## Meiosis 1 arrest protein (M1ap) in Mus musculus

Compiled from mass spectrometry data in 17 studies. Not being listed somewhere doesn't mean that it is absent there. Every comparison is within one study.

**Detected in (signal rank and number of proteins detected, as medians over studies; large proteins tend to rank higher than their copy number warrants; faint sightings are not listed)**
* spermatocytes  rank 1100 of 7000 (1 study)
* testis  rank 2500 of 8400 (3 studies, 2200 to 2500)
* ovary  rank 3200 of 7900 (1 study)
* spermatogonia  rank 2800 of 5900 (2 studies, 1800 to 3900)
* round spermatids  rank 3000 of 6100 (2 studies)
* CGR8 cells  rank 3000 of 6000 (1 study)
* embryonic stem cells  rank 3100 of 6100 (5 studies, 1100 to 4500)

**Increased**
* 2i + LIF medium vs serum + LIF medium [46C mouse embryonic stem cells]: 3.1-fold (n=2)
* 96 h vs 0 h [mouse embryonic stem cell-derived gastruloids]: 1.6-fold (n=3)
* 120 h vs 0 h [mouse embryonic stem cell-derived gastruloids]: 1.6-fold (n=3)
* round spermatids vs late diplotene spermatocytes [sorted male germ cells from mouse testis]: 2.5-fold (n=3)

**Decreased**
* 24 h of epiblast-like cell induction vs untreated [mouse embryonic stem cells (E14TG2a) differentiated towards epiblast-like cells]: 2.6-fold (n=4)
* 48 h of epiblast-like cell induction vs untreated [mouse embryonic stem cells (E14TG2a) differentiated towards epiblast-like cells]: 3.6-fold (n=4)
* 72 h of epiblast-like cell induction vs untreated [mouse embryonic stem cells (E14TG2a) differentiated towards epiblast-like cells]: 5.4-fold (n=4)
* serum/LIF steady state vs 2iL ground state [mouse E14Tg2a embryonic stem cells]: quantified only in 2iL ground state (n=3)
* 2iL to serum/LIF for 1 day vs 2iL [mouse E14Tg2a embryonic stem cells]: 5.5-fold (n=3)
* 2iL to serum/LIF for 3 days vs 2iL [mouse E14Tg2a embryonic stem cells]: quantified only in 2iL ground state (n=3)
* 2iL to serum/LIF for 7 days vs 2iL [mouse E14Tg2a embryonic stem cells]: 7.3-fold (n=3)
* 48 h vs 0 h [mouse embryonic stem cell-derived gastruloids]: quantified only in 0 h (n=3)
* postnatal day 5 vs day 2 [oocytes isolated from mouse ovaries]: quantified only in P2 (n=6)
* early pachytene vs zygotene spermatocytes [sorted male germ cells from mouse testis]: 1.7-fold (n=3)
* Stra8-Cre Rnu11 (U11 snRNA) knockout vs control [testes of postnatal day 14 mice]: 1.7-fold (n=3)